## Proteins biotinylated near p300 in mouse gastruloids

Gastruloids, three-dimensional aggregates of mouse embryonic stem cells that mimic gastrulation, were made from cells expressing the enhancer-associated acetyltransferase p300 fused to a biotin ligase. Biotin-labelled proteins were captured with streptavidin and compared with captures from gastruloids not given biotin, revealing proteins close to p300 at enhancers.

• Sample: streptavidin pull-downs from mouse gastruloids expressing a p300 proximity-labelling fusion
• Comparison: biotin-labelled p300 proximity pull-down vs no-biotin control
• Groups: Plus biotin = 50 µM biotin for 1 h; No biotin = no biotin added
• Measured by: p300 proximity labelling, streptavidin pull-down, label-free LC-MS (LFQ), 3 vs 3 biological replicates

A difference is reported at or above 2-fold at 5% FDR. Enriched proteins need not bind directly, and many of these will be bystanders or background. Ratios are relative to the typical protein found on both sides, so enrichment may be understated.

Of 1486 proteins tested, 185 were enriched.

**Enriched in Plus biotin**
• Rfx7 – DNA-binding protein RFX7 [F8VPJ6] [47×]
• Smarcd3 – SWI/SNF-related matrix-associated actin-dependent regulator of chromatin subfamily D member 3 [Q6P9Z1] [39×]
• Crebbp – Histone lysine acetyltransferase CREBBP [P45481] [23×]
• Ncoa1 – Nuclear receptor coactivator 1 [P70365] [21×]
• Ubn2 – Ubinuclein-2 [Q80WC1] [20×]
• Jmjd1c – Probable JmjC domain-containing histone demethylation protein 2C [Q69ZK6] [19×]
• Maml1 – Mastermind-like protein 1 [Q6T264] [17×]
• Ercc5 – DNA excision repair protein ERCC-5 [P35689] [17×]
• Arid1b – AT-rich interactive domain-containing protein 1B [E9Q4N7] [15×]
• Nanog – Homeobox protein NANOG [Q80Z64] [13×]
• Kdm3b – Lysine-specific demethylase 3B [Q6ZPY7] [13×]
• Bap1 – Ubiquitin carboxyl-terminal hydrolase BAP1 [Q99PU7] [11×]
• Cmtr1 – Cap-specific mRNA (nucleoside-2'-O-)-methyltransferase 1 [Q9DBC3] [11×]
• Hira – Protein HIRA [Q61666] [10×]
• Ahdc1 – Transcription factor Gibbin [Q6PAL7] [9.7×]
• Med12 – Mediator of RNA polymerase II transcription subunit 12 [A2AGH6] [8.5×]
• Ncoa3 – Nuclear receptor coactivator 3 [O09000] [8.4×]
• Proser1 – Proline and serine-rich protein 1 [Q5PRE5] [8.3×]
• Kdm1a – Lysine-specific histone demethylase 1A [Q6ZQ88] [8.2×]
• Kmt2c – Histone-lysine N-methyltransferase 2C [Q8BRH4] [7.8×]
• Hells – Lymphocyte-specific helicase [Q60848] [7.8×]
• Haus6 – HAUS augmin-like complex, subunit 6 [Q6NV99] [7.7×]
• Znf148 – Zinc finger protein 148 [Q61624] [7.4×]
• Haus8 – HAUS augmin-like complex subunit 8 [Q99L00] [7.4×]
• Trim11 – E3 ubiquitin-protein ligase TRIM11 [Q99PQ2] [7.4×]
• Ssbp3 – Single-stranded DNA-binding protein 3 [Q9D032] [7.3×]
• Smarcb1 – SWI/SNF-related matrix-associated actin-dependent regulator of chromatin subfamily B member 1 [Q9ESU0] [7.3×]
• Ep400 – E1A-binding protein p400 [Q8CHI8] [7.2×]
• Xab2 – Pre-mRNA-splicing factor SYF1 [Q9DCD2] [7.1×]
• Rbpj – Recombining binding protein suppressor of hairless [P31266] [6.6×]
• Trerf1 – Transcriptional-regulating factor 1 [Q8BXJ2] [6.5×]
• Isy1 – Pre-mRNA-splicing factor ISY1 homolog [Q69ZQ2] [6.4×]
• Ppie – Peptidyl-prolyl cis-trans isomerase E [Q9QZH3] [6.4×]
• Tet3 – Methylcytosine dioxygenase TET3 [Q8BG87] [6.2×]
• Smarcc2 – SWI/SNF complex subunit SMARCC2 [Q6PDG5] [6.1×]
• Prr12 – Proline-rich protein 12 [E9PYL2] [6.1×]
• Ubr5 – E3 ubiquitin-protein ligase UBR5 [Q80TP3] [6×]
• Hdac3 – Histone deacetylase 3 [O88895] [6×]
• Ncoa2 – Nuclear receptor coactivator 2 [Q61026] [5.9×]
• Sall4 – Sal-like protein 4 [Q8BX22] [5.9×]
• Gtf2i – General transcription factor II-I [Q9ESZ8] [5.6×]
• Cdk13 – Cyclin-dependent kinase 13 [Q69ZA1] [5.5×]
• Rbbp5 – Retinoblastoma-binding protein 5 [Q8BX09] [5.5×]
• Tbl1xr1 – F-box-like/WD repeat-containing protein TBL1XR1 [Q8BHJ5] [5.4×]
• Ncor1 – Nuclear receptor corepressor 1 [Q60974] [5.4×]
• Arid1a – AT-rich interactive domain-containing protein 1A [A2BH40] [5.4×]
• Ep300 – Histone acetyltransferase p300 [B2RWS6] [5.4×]
• Med17 – Mediator of RNA polymerase II transcription subunit 17 [Q8VCD5] [5.4×]
• Kmt2d – Histone-lysine N-methyltransferase 2D [Q6PDK2] [5.3×]
• Smarcc1 – SWI/SNF complex subunit SMARCC1 [P97496] [5.2×]
• Ash2l – Set1/Ash2 histone methyltransferase complex subunit ASH2 [E9PU93] [5.2×]
• Ogt – UDP-N-acetylglucosamine--peptide N-acetylglucosaminyltransferase 110 kDa subunit [Q8CGY8] [5.2×]
• Dpy30 – Protein dpy-30 homolog [Q99LT0] [5.2×]
• Cecr2 – Chromatin remodeling regulator CECR2 [E9Q2Z1] [5.1×]
• Qser1 – Glutamine and serine-rich protein 1 [A0A338P6K9] [5×]
• Med20 – Mediator of RNA polymerase II transcription subunit 20 [Q9R0X0] [5×]
• Smarce1 – SWI/SNF-related matrix-associated actin-dependent regulator of chromatin subfamily E member 1 [O54941] [5×]
• Ncoa6 – Nuclear receptor coactivator 6 [Q9JL19] [5×]
• Pygo2 – Pygopus 2 [Q80V76] [5×]
• Sall1 – Sal-like protein 1 [Q9ER74] [5×]
• Dpf2 – Zinc finger protein ubi-d4 [Q61103] [4.9×]
• Bcl9 – B-cell CLL/lymphoma 9 protein [Q9D219] [4.9×]
• Kdm6a – Lysine-specific demethylase 6A [O70546] [4.9×]
• Pagr1a – PAXIP1-associated glutamate-rich protein 1A [Q99L02] [4.8×]
• Actl6a – Actin-like protein 6A [Q9Z2N8] [4.7×]
• Gps2 – G protein pathway suppressor 2 [Q921N8] [4.7×]
• Arid3b – AT-rich interactive domain-containing protein 3B [Q9Z1N7] [4.6×]
• Znf423 – Zinc finger protein 423 [Q80TS5] [4.6×]
• Smarcd1 – SWI/SNF-related matrix-associated actin-dependent regulator of chromatin subfamily D member 1 [Q61466] [4.6×]
• Smarca4 – SWI/SNF-related matrix-associated actin-dependent regulator of chromatin subfamily A member 4 [Q3TKT4] [4.6×]
• Agfg1 – Arf-GAP domain and FG repeat-containing protein 1 [Q8K2K6] [4.5×]
• Zmiz2 – Zinc finger MIZ domain-containing protein 2 [Q8CIE2] [4.5×]
• Bend3 – BEN domain-containing protein 3 [Q6PAL0] [4.5×]
• Resf1 – Retroelement silencing factor 1 [Q5DTW7] [4.5×]
• Znf503 – Zinc finger protein 503 [Q7TMA2] [4.5×]
• Ncor2 – Nuclear receptor corepressor 2 [Q9WU42] [4.4×]
• Wdr5 – WD repeat-containing protein 5 [P61965] [4.3×]
• Med15 – Mediator of RNA polymerase II transcription subunit 15 [Q924H2] [4.3×]
• Paxip1 – PAX-interacting protein 1 [Q6NZQ4] [4.3×]
• Tp53bp1 – TP53-binding protein 1 [P70399] [4.2×]
• Cfdp1 – Craniofacial development protein 1 [O88271] [4.1×]
• Pspc1 – Paraspeckle component 1 [Q8R326] [4.1×]
• Wdhd1 – WD repeat and HMG-box DNA-binding protein 1 [P59328] [4×]
• Tcf12 – Transcription factor 12 [Q61286] [4×]
• Znf609 – Zinc finger protein 609 [Q8BZ47] [3.9×]
• Tbl1x – F-box-like/WD repeat-containing protein TBL1X [Q9QXE7] [3.8×]
• Hcfc1 – Host cell factor 1 [Q61191] [3.8×]
• Znf608 – Zinc finger protein 608 [Q56A10] [3.7×]
• Med8 – Mediator of RNA polymerase II transcription subunit 8 [Q9D7W5] [3.3×]
• Gatad2b – Transcriptional repressor p66-beta [Q8VHR5] [3.3×]
• Chd7 – Chromodomain-helicase-DNA-binding protein 7 [A2AJK6] [3.2×]
• Ddx42 – ATP-dependent RNA helicase DDX42 [Q810A7] [3×]
• Setd2 – Histone-lysine N-methyltransferase SETD2 [E9Q5F9] [3×]
• Znf281 – Zinc finger protein 281 [Q99LI5] [3×]
• Trim33 – E3 ubiquitin-protein ligase TRIM33 [Q99PP7] [3×]
• Zfp871 – Zinc finger protein 871 [Q80XN4] [2.9×]
• Nup50 – Nuclear pore complex protein Nup50 [Q9JIH2] [2.9×]
• Clint1 – Clathrin interactor 1 [Q99KN9] [2.9×]
• Jpt2 – Jupiter microtubule associated homolog 2 [Q6PGH2] [2.9×]
• IntS13 – Integrator complex subunit 13 [Q8QZV7] [2.9×]
• Ctnnb1 – Catenin beta-1 [Q02248] [2.8×]
• Rnf2 – E3 ubiquitin-protein ligase RING2 [Q9CQJ4] [2.8×]
• Fubp1 – Far upstream element-binding protein 1 [Q91WJ8] [2.8×]
• Cpsf7 – Cleavage and polyadenylation specificity factor subunit 7 [Q8BTV2] [2.7×]
• Med6 – Mediator of RNA polymerase II transcription subunit 6 [Q921D4] [2.7×]
• Sart3 – Spliceosome associated factor 3, U4/U6 recycling protein [Q9JLI8] [2.7×]
• Mta1 – Metastasis-associated protein MTA1 [Q8K4B0] [2.7×]
• Prpf3 – U4/U6 small nuclear ribonucleoprotein Prp3 [Q922U1] [2.6×]
• Smarca5 – SWI/SNF-related matrix-associated actin-dependent regulator of chromatin subfamily A member 5 [Q91ZW3] [2.6×]
• Nacc1 – Nucleus accumbens-associated protein 1 [Q7TSZ8] [2.6×]
• Mbd3 – Methyl-CpG-binding domain protein 3 [Q9Z2D8] [2.5×]
• Cd2bp2 – CD2 antigen cytoplasmic tail-binding protein 2 [Q9CWK3] [2.5×]
• Sbno1 – Protein strawberry notch homolog 1 [Q689Z5] [2.5×]
• Gatad2a – Transcriptional repressor p66 alpha [Q8CHY6] [2.5×]
• Med22 – Mediator of RNA polymerase II transcription subunit 22 [Q62276] [2.5×]
• Mastl – Serine/threonine-protein kinase greatwall [Q8C0P0] [2.5×]
• Gpatch8 – G patch domain-containing protein 8 [A2A6A1] [2.5×]
• Igbp1 – Immunoglobulin-binding protein 1 [Q61249] [2.5×]
• Yeats2 – YEATS domain-containing protein 2 [Q3TUF7] [2.4×]
• Hoxb9 – Homeobox protein Hox-B9 [P20615] [2.4×]
• Cpsf4 – Cleavage and polyadenylation specificity factor subunit 4 [Q8BQZ5] [2.4×]
• Kif4 – Chromosome-associated kinesin KIF4 [P33174] [2.4×]
• Chd8 – Chromodomain-helicase-DNA-binding protein 8 [Q09XV5] [2.4×]
• Ppih – Peptidyl-prolyl cis-trans isomerase H [Q9D868] [2.4×]
• Hdac1 – Histone deacetylase 1 [O09106] [2.4×]
• Sf1 – Splicing factor 1 [Q64213] [2.4×]
• Clta – Clathrin light chain A [O08585] [2.3×]
• Rbm12 – RNA-binding protein 12 [Q8R4X3] [2.3×]
• Cdk2ap1/Cdk2ap2 – Cyclin-dependent kinase 2-associated protein 1 [O35207] [2.3×]
• Znf703 – Zinc finger protein 703 [P0CL69] [2.2×]
• Cdk12 – Cyclin-dependent kinase 12 [Q14AX6] [2.2×]
• Wrnip1 – ATPase WRNIP1 [Q91XU0] [2.2×]
• U2surp – U2 snRNP-associated SURP motif-containing protein [Q6NV83] [2.2×]
• Ccdc12 – Coiled-coil domain-containing protein 12 [Q8R344] [2.2×]
• Pom121 – Nuclear envelope pore membrane protein POM 121 [Q8K3Z9] [2.1×]
• Kpna3 – Importin subunit alpha-4 [O35344] [2.1×]
• Cdx2 – Homeobox protein CDX-2 [P43241] [2.1×]
• Cherp – Calcium homeostasis endoplasmic reticulum protein [Q8CGZ0] [2.1×]
• Rbm17 – Splicing factor 45 [Q8JZX4] [2.1×]
• Nasp – Nuclear autoantigenic sperm protein [Q99MD9] [2.1×]
• Ik – Protein Red [Q9Z1M8] [2.1×]
• Rbm22 – Pre-mRNA-splicing factor RBM22 [Q8BHS3] [2.1×]
• Asf1a – Histone chaperone ASF1A [Q9CQE6] [2.1×]
• Fip1l1 – Pre-mRNA 3'-end-processing factor FIP1 [Q9D824] [2×]
• Nudt21 – Cleavage and polyadenylation specificity factor subunit 5 [Q9CQF3] [2×]
• Prpf4 – U4/U6 small nuclear ribonucleoprotein Prp4 [Q9DAW6] [2×]
• Cdc40 – Pre-mRNA-processing factor 17 [Q9DC48] [2×]

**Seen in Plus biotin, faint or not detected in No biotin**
• Rxra – Retinoic acid receptor RXR-alpha [P28700] [3/3 replicates]
• Zeb2 – Zinc finger E-box-binding homeobox 2 [Q9R0G7] [3/3 replicates]
• Cabin1 – Calcineurin-binding protein cabin-1 [G3X8Q1] [3/3 replicates]
• Notch1 – Neurogenic locus notch homolog protein 1 [Q01705] [3/3 replicates]
• Tdp2 – Tyrosyl-DNA phosphodiesterase 2 [Q9JJX7] [3/3 replicates]
• Zfp746 – Zinc finger protein 746 [A0A0N4SWG2] [3/3 replicates]
• Lmo4 – LIM domain transcription factor LMO4 [P61969] [3/3 replicates]
• Bcl7b/Bcl7a – B-cell CLL/lymphoma 7 protein family member B [Q921K9] [3/3 replicates]
• Exo5 – Exonuclease V [Q9CXP9] [3/3 replicates]
• Ldb1 – LIM domain-binding protein 1 [P70662] [3/3 replicates]
• Med11 – Mediator of RNA polymerase II transcription subunit 11 [Q9D8C6] [3/3 replicates]
• Cited2 – Cbp/p300-interacting transactivator 2 [O35740] [3/3 replicates]
• Zmiz1 – Zinc finger MIZ domain-containing protein 1 [Q6P1E1] [3/3 replicates]
• Tcf3 – Transcription factor E2-alpha [P15806] [3/3 replicates]
• Med14 – Mediator of RNA polymerase II transcription subunit 14 [A2ABV5] [3/3 replicates]
• Sap130 – Histone deacetylase complex subunit SAP130 [Q8BIH0] [3/3 replicates]
• Rai1 – Retinoic acid-induced protein 1 [Q61818] [3/3 replicates]
• Asxl2 – Putative Polycomb group protein ASXL2 [Q8BZ32] [3/3 replicates]
• Rnf40 – E3 ubiquitin-protein ligase BRE1B [Q3U319] [3/3 replicates]
• Rprd2 – Regulation of nuclear pre-mRNA domain-containing protein 2 [Q6NXI6] [3/3 replicates]
• Apbb1 – Amyloid beta precursor protein binding family B member 1 [Q9QXJ1] [3/3 replicates]
• Fignl2 – Fidgetin-like protein 2 [J3QK54] [3/3 replicates]
• Cic – Protein capicua homolog [Q924A2] [3/3 replicates]
• Tle1/Tle4 – Transducin-like enhancer protein 1 [Q62440] [3/3 replicates]
• Eya3 – Protein phosphatase EYA3 [P97480] [3/3 replicates]
• Tcf20 – Transcription factor 20 [Q9EPQ8] [3/3 replicates]
• Dido1 – Death-inducer obliterator 1 [Q8C9B9] [3/3 replicates]
• Zgrf1 – 5'-3' DNA helicase ZGRF1 [Q0VGT4] [3/3 replicates]
• Dmap1 – DNA methyltransferase 1-associated protein 1 [Q9JI44] [3/3 replicates]
• Kmt2e – Inactive histone-lysine N-methyltransferase 2E [Q3UG20] [3/3 replicates]
• Spdl1 – Protein Spindly [Q923A2] [3/3 replicates]
• Bacc1 – BPTF-associated chromatin complex component 1 [Q9DCT6] [3/3 replicates]
• Sympk – Symplekin [Q80X82] [3/3 replicates]
• Racgap1 – Rac GTPase-activating protein 1 [Q9WVM1] [3/3 replicates]
• Fnbp4 – Formin-binding protein 4 [Q6ZQ03] [3/3 replicates]
• Gpatch1 – G patch domain-containing protein 1 [Q9DBM1] [3/3 replicates]
• Qrich1 – Transcriptional regulator QRICH1 [Q3UA37] [3/3 replicates]
• Arnt – Aryl hydrocarbon receptor nuclear translocator [P53762] [3/3 replicates]

Enriched neighbours include CBP, the p300-binding protein CITED2, nuclear receptor coactivators and RXR-alpha, SWI/SNF and Mediator subunits, and the Notch pathway components NOTCH1 and MAML1. Developmental transcription factors such as ZEB2 and LMO4 with its partner LDB1 are captured, alongside NANOG, consistent with a mix of differentiating and residual pluripotent cells.